Zymomonas mobilis tRNA pseudouridine synthase B (truB)

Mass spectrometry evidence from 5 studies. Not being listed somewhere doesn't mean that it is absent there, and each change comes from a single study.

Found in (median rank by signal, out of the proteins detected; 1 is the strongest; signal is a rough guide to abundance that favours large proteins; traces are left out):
- cultured cells; rank 970 of 1600 (4 studies, 850 to 1200)

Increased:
- sucrose-adapted growth vs glucose growth, in extracellular fraction (culture supernatant) of Zymomonas mobilis ZM4 expressing Caulobacter crescentus glycosyl hydrolase GH3: 1.6-fold (n=3)

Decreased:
- 0.6 M ethanol vs untreated minimal medium, in Zymomonas mobilis ZM4 cultures grown anaerobically: 1.6-fold (n=3)
- 0.8 M ethanol vs untreated minimal medium, in Zymomonas mobilis ZM4 cultures grown anaerobically: 1.7-fold (n=3)